== Protein content of a commercial pregnant mare serum gonadotropin preparation (horse), product B ==

Pregnant mare serum gonadotropin (PMSG), also called equine chorionic gonadotropin (eCG), is a glycoprotein hormone given to livestock to induce and synchronise oestrus. Commercial products are crudely purified from pregnant mare serum and therefore contain co-purifying serum proteins. The hormone's beta chain is the product of the horse LH beta gene and appears as lutropin/choriogonadotropin subunit beta. One commercial product was digested and its proteins identified by LC-MS/MS.

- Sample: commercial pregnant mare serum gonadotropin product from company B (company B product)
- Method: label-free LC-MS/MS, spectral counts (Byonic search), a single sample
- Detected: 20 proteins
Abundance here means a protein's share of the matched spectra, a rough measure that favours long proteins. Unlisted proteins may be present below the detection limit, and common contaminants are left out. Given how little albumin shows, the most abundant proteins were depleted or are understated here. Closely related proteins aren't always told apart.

SERPING1 (Serpin family G member 1): 11%; A0A9L0RVT4 (CN hydrolase domain-containing protein): 8.2%; SERPINC1 (Antithrombin-III): 6%; TTR (Transthyretin): 4.9%; TGOLN2 (Trans-golgi network protein 2): 3.8%; AMBP (Protein AMBP): 3.8%; ENPP5 (Ectonucleotide pyrophosphatase/phosphodiesterase family member 5): 3.8%; LHB (Lutropin/choriogonadotropin subunit beta): 3.8%; AHSG (Alpha-2-HS-glycoprotein): 2.7%.
C2 (Complement C2): 2.7%; GC (Vitamin D-binding protein): 2.2%; hrg (Histidine-rich glycoprotein): 2.2%; SOD1 (Superoxide dismutase [Cu-Zn]): 2.2%; TNFRSF1B (TNF receptor superfamily member 1B): 1.6%; FBN1 (Fibrillin-1): 1.6%; COL1A1 (Collagen type I alpha 1 chain): 1.6%; HBA (Hemoglobin subunit alpha): 1.6%; SERPINA1 (Serpin family A member 1): 1.6%.
TCN1 (Transcobalamin 1): 1.6%; VTN (Vitronectin): 1.6%.

Maltase-glucoamylase and the C1 inhibitor SERPING1 lead the list, followed by a CN hydrolase-domain protein and antithrombin-III. The eCG beta subunit (LHB) ranks among the more abundant identifications. As a partially purified product, its composition reflects the manufacturing process rather than whole serum.